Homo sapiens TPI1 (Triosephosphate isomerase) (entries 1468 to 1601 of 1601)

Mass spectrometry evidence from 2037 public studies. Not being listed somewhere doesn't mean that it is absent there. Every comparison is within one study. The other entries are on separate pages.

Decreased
• 30 days of differentiation vs undifferentiated stem cells [human neocortex-derived neuroepithelial stem cell cultures]: 1.6x (n=3)
• 60 days of differentiation vs undifferentiated stem cells [human neocortex-derived neuroepithelial stem cell cultures]: 1.5x (n=3)
• formalin fixation vs fresh-frozen, 120 min heat incubation [human HEK293 cells]: 1.6x (n=4)
• E326K GCase overexpression vs empty vector [human Flp-In T-REx HEK293 cells inducibly expressing V5-FLAG-tagged GCase or empty vector]: 1.3x (n=2)
• MG132 vs DMSO in complete medium [human HEK293T cells]: 1.5x (n=4)
• MG132 vs DMSO in cysteine-free medium [human HEK293T cells]: 1.7x (n=4)
• middle-dose deoxynivalenol vs DMSO vehicle [differentiated human HepaRG hepatocyte-like cells]: 1.5x (n=4)
• MG132 (from 2 h after infection) vs no MG132, in vaccinia virus infection at 12 h [human HFFF-TERT fibroblasts]: 1.5x (n=3)
• Torin2 (24 h) vs DMSO [human HMC3 microglial cells]: 1.6x (n=3)
• 25 µM mitragynine (24 h) vs DMSO vehicle [human HT-29 colorectal adenocarcinoma cells]: 2x (n=5)
• 50 µM mitragynine (24 h) vs DMSO vehicle [human HT-29 colorectal adenocarcinoma cells]: 2.2x (n=5)
• MERS-CoV infection (24 h) vs mock [human Huh7 hepatoma cells]: 1.3x (n=3)
• day 5 vs day 3 of doxycycline-induced NGN3 differentiation [human NGN3-inducible iPSC-derived neurons (NGN3m line) differentiated in culture]: 1.6x (n=3)
• HSV-1 (MOI 1, 5 days) vs mock infection [human iPSC-derived (KOLF2.1J) neurons differentiated for 21 days]: 1.8x (n=3)
• day 7 of differentiation vs day 0 iPSCs [human Ff-I01 iPSCs differentiated into hepatocyte-like cells in 2D culture]: 1.6x (n=3)
• day 9 of differentiation vs day 0 iPSCs [human Ff-I01 iPSCs differentiated into hepatocyte-like cells in 2D culture]: 1.6x (n=3)
• day 11 of differentiation vs day 0 iPSCs [human Ff-I01 iPSCs differentiated into hepatocyte-like cells in 2D culture]: 1.7x (n=3)
• day 13 of differentiation vs day 0 iPSCs [human Ff-I01 iPSCs differentiated into hepatocyte-like cells in 2D culture]: 1.9x (n=3); this study has 2 more such comparisons
• hepatocellular carcinoma tumor vs adjacent non-tumor tissue [liver tissue from patients with hepatocellular carcinoma]: 1.5x (n=124)
• co-culture with MDA-MB-231 cells (24 h, Transwell) vs culture alone [human MCF7 breast cancer cells]: 1.3x (n=3)
• late-stage vs early-stage model [bioprinted 3D vascularized placenta barrier tissue models made from primary human trophoblasts and stroma cells]: 1.5x (n=3)
• day 18 vs day 0 of neuronal induction, 3D culture [human ReNcell neural stem cells differentiated into neurons]: 2.2x (n=2)
• pasteurization (65 C, 30 min) vs non-processed [stimulated whole saliva pooled from healthy adult volunteers]: 2.5x (n=3)
• 2 days after wounding vs 1 day after wounding [full-thickness skin biopsies from leg wounds of healthy older adults]: 1.6x (n=14)
• 7 days after wounding vs 1 day after wounding [full-thickness skin biopsies from leg wounds of healthy older adults]: 1.7x (n=14)
• DON vs untreated [human U1 promonocytic cells latently infected with HIV-1]: 1.4x (n=3)
• DON plus prostratin vs untreated [human U1 promonocytic cells latently infected with HIV-1]: 1.7x (n=3)
• U266 EVs vs MM.1s EVs [extracellular vesicles from human U266 multiple myeloma cells vs extracellular vesicles from human MM.1s multiple myeloma cells]: 3x (n=3)
• TNF plus Smac mimetic plus IDN-6556 (7 h) vs untreated [culture supernatant of human U937 cells]: 1.5x (n=4)
• DON vs untreated [human U937 promonocytic cells]: 1.3x (n=3)
• DON plus prostratin vs untreated [human U937 promonocytic cells]: 1.4x (n=3)
• CKD stage 5 vs healthy controls [urine of adult people]: 13x (n=6)
• CKD stage 5 vs CKD stage 1 [urine of adult people]: 8.4x (n=9)
• recipients 1 year after transplantation vs donors before transplantation [urine of people in living kidney transplantation]: 2.2x (n=4)

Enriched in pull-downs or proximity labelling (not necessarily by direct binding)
• FLAG-AK2 pull-down vs empty vector pull-down, both SDA crosslinked in cells [anti-FLAG pull-downs from human 293 cells transfected with FLAG-AK2 vs anti-FLAG pull-downs from human 293 cells transfected with empty vector]: 2.7x (n=3)
• HA-SARS-CoV-2 ORF3 pull-down vs control pull-down [anti-HA pull-downs from human A549 cells expressing HA-tagged viral proteins]: 5.9x (n=4)
• KRAS G12D PhastID pull-down vs no-bait control [PhastID proximity-labeling streptavidin pull-downs from human A549 cells]: 3.5x (n=3)
• TCL1A antibody pull-down vs IgG isotype control [immunoprecipitates from human chronic lymphocytic leukemia cells vs immunoprecipitates from human B-cell lysates]: 2.2x (n=3)
• 1 µM EdU vs no EdU [EdU-labelled chromatin pull-downs from human cultured cells]: quantified only in 1 µM EdU (n=3)
• 50 µM EdU vs no EdU [EdU-labelled chromatin pull-downs from human cultured cells]: quantified only in 50 µM EdU (n=3)
• HUWE1 pull-down vs IgG control, HUWE1-WT cells [immunoprecipitates from human HCT116 cells with the wild-type HUWE1 cysteine re-introduced at the endogenous locus]: 2x (n=3)
• anti-p62 immunoprecipitation vs IgG control, trisomy 13 cells with bafilomycin A1 [immunoprecipitates from human HCT116 colon carcinoma cells]: quantified only in 13/3 p62 BafA1 (n=4)
• RPN11-tag pull-down vs untagged wild-type control, both crosslinked [streptavidin pull-downs from human HCT116 cells]: 3.4x (n=2)
• FLAG-POLR3B wild type pull-down vs empty FLAG vector, 11 h [anti-FLAG pull-downs from human HEK293 cells transfected with FLAG-tagged constructs]: 2.3x (n=3)
• RIPK2-miniTurbo pull-down vs GFP-miniTurbo, both DMSO [streptavidin pull-downs of miniTurbo proximity labelling in human Flp-In T-REx 293 cells]: 2.6x (n=3)
• GFP-TRIB2 pull-down vs GFP alone [anti-GFP pull-downs from human HEK293T cells transiently expressing GFP-fusion proteins]: 9x (n=3)
• TMEM192-3xHA vs TMEM192-2xFLAG IP, in parental cells [lysosome immunoprecipitations from human 293T cells expressing tagged TMEM192]: 5.4x (n=4)
• TMEM192-3xHA vs TMEM192-2xFLAG IP, in TECPR2 mutant cells [lysosome immunoprecipitations from human 293T cells expressing tagged TMEM192]: 3x (n=4)
• NUDT5 Y74F-3xFlag pull-down vs untagged control pull-down [anti-FLAG pull-downs from human HEK293T cells]: 2x (n=3, technical repeats)
• full-length PLUM RNA pull-down vs PLUM RNA lacking exon 7 pull-down [RNA pull-downs with biotinylated PLUM RNA from nuclear extracts of human KMS11 myeloma cells]: quantified only in Full-length PLUM (n=4)
• 3D spheroids (tumor-initiating cell enriched) vs 2D culture [human L3.6sl pancreatic cancer cells]: 1.3x (n=2)
• IFNAR1-TurboID vs Lyn11-GFP-TurboID, both with IFN-α2 for 60 min [streptavidin pull-downs of biotinylated proteins from human MRC-5/hTERT lung fibroblasts expressing TurboID fusions]: quantified only in IFNAR1 60 min (n=3)
• BirA*-KRasG12V pull-down vs BirA* alone, cells on plastic dishes [streptavidin pull-downs from a human pancreatic cell line (KP4, Suit-2 or h6c7) expressing BirA* constructs]: 5.4x (n=3)
• surface-biotinylated capture vs control capture, hypoxia [streptavidin pull-downs from patient-derived glioblastoma culture U3017MG]: quantified only in Surface hypoxia (n=3)
• EdU-labelled nascent chromatin capture vs no-EdU control [EdU-labelled nascent chromatin captured by iPOC from human U2OS cells]: 2.1x (n=6)
• biotin-labelled surface pull-down vs no-biotin control [surface-biotinylated proteins from human U-87 MG glioblastoma cells]: quantified only in U87 biotin (n=3)
• surface-biotinylated capture vs control capture, normoxia [streptavidin pull-downs from human U87MG glioma cells]: 6.6x (n=3)
• surface-biotinylated capture vs control capture, hypoxia [streptavidin pull-downs from human U87MG glioma cells]: 8.1x (n=3)
• endocytosed biotinylated capture vs control capture, normoxia [streptavidin pull-downs from human U87MG glioma cells]: 4x (n=3)
• Myc-PKC alpha wild-type pull-down vs empty vector pull-down [anti-Myc pull-downs from human U87MG glioblastoma cells transfected with Myc-tagged PKC alpha constructs]: 2.3x (n=3)
• Myc-PKC alpha D463H pull-down vs empty vector pull-down [anti-Myc pull-downs from human U87MG glioblastoma cells transfected with Myc-tagged PKC alpha constructs]: 2x (n=3)

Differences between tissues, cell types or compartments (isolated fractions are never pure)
• embryonal carcinoma cells vs foreskin fibroblasts [Homo sapiens]: 2.9x higher (n=3)
• late vs early endosomes, infected without amphotericin B [Homo sapiens A549 cells]: 3x higher (n=3)
• adipocyte-fraction EVs vs stromal vascular fraction EVs [Homo sapiens extracellular vesicles]: 3x lower (n=11)
• anion exchange late peak vs protein extract [guanidine-HCl extracts of thoracic aortic aneurysm tissue from patients]: 2.1x lower (n=3)
• anion exchange early peak vs protein extract [guanidine-HCl extracts of thoracic aortic aneurysm tissue from patients]: 2.1x lower (n=3)
• heparin cation exchange peak vs protein extract [guanidine-HCl extracts of thoracic aortic aneurysm tissue from patients]: 3.3x lower (n=4)
• EV-rich SEC fraction vs bulk protein SEC fraction [Homo sapiens ascites]: 11x higher (n=12)
• density fraction 4 (endo-lysosomal-enriched EVs) vs fraction 1 (plasma membrane-enriched EVs) [extracellular vesicles isolated by density gradient from postmortem brain tissue of individuals with Alzheimer's disease]: 2.2x lower (n=8)
• density fraction 7 (mitochondria-enriched EVs) vs fraction 4 (endo-lysosomal-enriched EVs) [extracellular vesicles isolated by density gradient from postmortem brain tissue of individuals with Alzheimer's disease]: 1.8x lower (n=8)
• density fraction 8 vs fraction 1 [extracellular vesicles isolated by density gradient from postmortem brain tissue of individuals with Alzheimer's disease]: 2.4x lower (n=5)
• CAF secretome vs colorectal cancer cell secretome [Homo sapiens culture medium]: 1.7x lower (n=9)
• P1 subpopulation vs unfractionated bulk sEVs [Homo sapiens cardiac progenitor cells extracellular vesicles]: 2.3x higher (n=4)
• P2 subpopulation vs unfractionated bulk sEVs [Homo sapiens cardiac progenitor cells extracellular vesicles]: 1.7x lower (n=4)
• P1 vs P2 subpopulation [small extracellular vesicles from human cardiac progenitor cell cultures, SEC-separated]: 4.2x higher (n=4)
• P3 vs P2 subpopulation [small extracellular vesicles from human cardiac progenitor cell cultures, SEC-separated]: 3.2x higher (n=4)
• nucleus vs cytosol, resting cells [Homo sapiens CD4+ T cells]: 5.6x lower (n=3)
• membrane/organelle fraction vs cytosol, resting cells [Homo sapiens CD4+ T cells]: 4x lower (n=3)
• isolated cerebral vessels vs bulk cortical tissue [cortical brain tissue of healthy adult humans]: 9.7x lower (n=4)
• DCX-YFP high vs DCX-YFP negative cells, time point 1 [FACS-sorted cells from human cerebral organoids carrying a DCX-YFP reporter]: 1.7x higher (n=3)
• extracellular vesicles vs input CSF [Homo sapiens cerebrospinal fluid]: 2.9x lower (n=2, technical repeats)
• nucleus vs cytoplasm in mock-infected cells [Homo sapiens cultured cells]: 6.1x lower (n=4)
• dermal interstitial fluid vs blood plasma [Homo sapiens]: 23x higher (n=5)
• supermeres vs extracellular vesicle pellet, 2D culture [conditioned medium of human DiFi colorectal cancer cells]: 3.5x higher (n=3)
• supermeres vs extracellular vesicle pellet, 3D culture [conditioned medium of human DiFi colorectal cancer cells]: 3.1x higher (n=3)
• heavy EVs vs small EVs [conditioned medium of human DiFi colorectal cancer cells grown in a 3D hollow-fiber bioreactor]: 2.5x higher (n=4)
• FOXJ1-positive vs FOXJ1-negative epithelium [laser-microdissected epithelial cells from human fallopian tube lesions and high-grade serous carcinoma]: 1.8x lower (n=25)
• fibroblasts vs iPSCs [Homo sapiens]: 1.4x higher (n=3)
• nuclear vs cytoplasmic fraction, mock-infected [Homo sapiens foreskin fibroblasts]: 20x lower (n=3)
• nuclear fraction vs cytoplasmic fraction [Homo sapiens HEK293F cells]: 7x lower (n=4)
• HT-29 cells vs iPSCs [Homo sapiens]: 1.9x higher (n=3)
• KURAMOCHI vs CAOV3 cells [Homo sapiens]: 2.4x lower (n=6)
• MoVes vs small EVs [extracellular vesicles from human MDA-MB-231 breast cancer cells]: 2.5x higher (n=3)
• extracellular vesicle fraction vs soluble factor fraction [serum-free conditioned medium of human MRC5 lung fibroblasts]: 7x lower (n=5)
• nucleus vs whole cell input [human neural stem cells]: 3.9x lower (n=4)
• nucleus vs cytosol [human neural stem cells]: 3.9x lower (n=4)
• hSYN1::dTomato+ neurons vs SOX2::EGFP+ progenitors at day 120 [Homo sapiens]: 1.3x higher (n=3)
• PC3 vs 22RV1 cells, both vehicle controls in full medium [Homo sapiens]: 2.3x lower (n=2)
• large EVs vs small EVs, both from non-demented controls [Homo sapiens prefrontal cortex]: 2.5x higher (n=3, technical repeats)
• RKO cells vs iPSCs [Homo sapiens]: 1.6x higher (n=3)
• subacromial bursa vs supraspinatus tendon [Homo sapiens]: 1.7x lower (n=7)
• large extracellular vesicles vs cell lysate [human SW480 colorectal cancer cells]: 1.6x higher (n=3)
• small membrane-bound remnants vs cell lysate [human SW480 colorectal cancer cells]: 1.5x lower (n=3)
• type 2 vs type 1 fibres, before training [Homo sapiens]: 1.7x higher (n=5)
• purified myelin vs white matter homogenate [Homo sapiens white matter]: 11x lower (n=2)

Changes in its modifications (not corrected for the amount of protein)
• K142 acetylation (P60174): HDAC3 knockout with catalytically inactive HDAC3 vs wild type [human HAP1 cells]: 1.7x lower (n=3)
• K142 ubiquitylation (GlyGly on lysine) (P60174): atrial fibrillation vs sinus rhythm [left atrial appendage tissue of patients undergoing cardiac valve surgery]: 1.7x lower (n=3)
• K175 acetylation (P60174): HDAC3 knockout with catalytically inactive HDAC3 vs wild type [human HAP1 cells]: 1.7x lower (n=3)
• K188 acetylation (P60174): HDAC3 knockout with catalytically inactive HDAC3 vs wild type [human HAP1 cells]: 1.6x lower (n=3)
• K188 ubiquitylation (GlyGly on lysine) (P60174): atrial fibrillation vs sinus rhythm [left atrial appendage tissue of patients undergoing cardiac valve surgery]: 1.7x higher (n=3)
• K194 acetylation (P60174): HDAC3 knockout with catalytically inactive HDAC3 vs wild type [human HAP1 cells]: 1.8x lower (n=3)
• S21 phosphorylation (P60174): osimertinib-resistant AZR3 vs sensitive parental, both treated with 50 nM osimertinib for 1 h [human H1975 lung adenocarcinoma cells]: 2.1x higher (n=3)
• S21 phosphorylation (P60174): osimertinib-resistant AZR4 vs sensitive parental, both treated with 50 nM osimertinib for 1 h [human H1975 lung adenocarcinoma cells]: 3.1x higher (n=3)
• S21 phosphorylation (P60174): MRTX1257 (72 h) vs DMSO [human NCI-H358 lung cancer cells]: 1.4x lower (n=4)
• S21 phosphorylation (P60174): glucagon vs vehicle [human hepatocellular carcinoma cells, phosphopeptide-enriched]: 3.2x higher (n=4)
• S21 phosphorylation (P60174): z-VAD-FMK added to carfilzomib vs carfilzomib alone [human MM.1S multiple myeloma cells]: 1.6x lower (n=3)
• S21 phosphorylation (P60174): M2a (M-CSF, then IL-4 and IL-13) vs M1 (GM-CSF, then LPS and IFN-γ) [primary human monocyte-derived macrophages differentiated in vitro from blood CD14+ monocytes]: 3.6x higher (n=4)
• S21 phosphorylation (P60174): lapatinib (24 h) vs DMSO [human OE19 oesophageal adenocarcinoma cells]: 2x lower (n=3)
• S21 phosphorylation (P60174): cisplatin for 24 h vs untreated, V5 control cells [human OVCAR5 ovarian cancer cells]: 2.1x lower (n=4)
• S21 phosphorylation (P60174): cisplatin for 24 h vs untreated, V5-CT45 cells [human OVCAR5 ovarian cancer cells]: 1.7x lower (n=4)
• S21 phosphorylation (P60174): vvDD-IL2 vaccinia virus infection vs mock [human PANC-1 pancreatic carcinoma cells]: 1.5x lower (n=4)
• S21 phosphorylation (P60174): 2 µM rosiglitazone vs solvent control [differentiated human SGBS adipocytes at day 12]: 9.5x higher (n=4)
• S21 phosphorylation (P60174): differentiated adipocytes (solvent) vs preadipocytes [differentiated human SGBS adipocytes at day 12 vs human SGBS preadipocytes]: 240x lower (n=4)
• S21 phosphorylation (P60174): 4 days vs 0 min of differentiation [human pluripotent stem cells differentiating into cerebral organoids]: 1.5x higher (n=4)
• S21 phosphorylation (P60174): 8 days vs 0 min of differentiation [human pluripotent stem cells differentiating into cerebral organoids]: 1.8x higher (n=4)
• S21 phosphorylation (P60174): 10 µM L41 (72 h) vs untreated [human U251 glioblastoma cells]: 2x lower (n=4)
• S21 phosphorylation (P60174): 1 µM ALGERNON (72 h) vs untreated [human U251 glioblastoma cells]: 3.4x lower (n=4)
• S80 phosphorylation (P60174): 30 min anti-IgM stimulation vs unstimulated, both with DMSO solvent [human BL-2 Burkitt lymphoma cells]: 1.4x higher (n=2)
• S80 phosphorylation (P60174): calcium ionophore-derived EVs (30 min) vs PBS [human HMEC-1 microvascular endothelial cells]: 2.2x lower (n=3)
• S80 phosphorylation (P60174): lapatinib (24 h) vs DMSO [human OE19 oesophageal adenocarcinoma cells]: 3.2x lower (n=3)
• T176 phosphorylation (P60174): DYRK1B-SFB overexpression (doxycycline, 36 h) vs DYRK1B control line [human RPE1 epithelial cells]: 1.3x higher (n=2)
• T28 phosphorylation (P60174): differentiated adipocytes (solvent) vs preadipocytes [differentiated human SGBS adipocytes at day 12 vs human SGBS preadipocytes]: quantified only in solvent (n=4)
• T28 phosphorylation (P60174): 4 days vs 0 min of differentiation [human pluripotent stem cells differentiating into cerebral organoids]: 1.5x higher (n=4)
• T28 phosphorylation (P60174): 8 days vs 0 min of differentiation [human pluripotent stem cells differentiating into cerebral organoids]: 1.7x higher (n=4)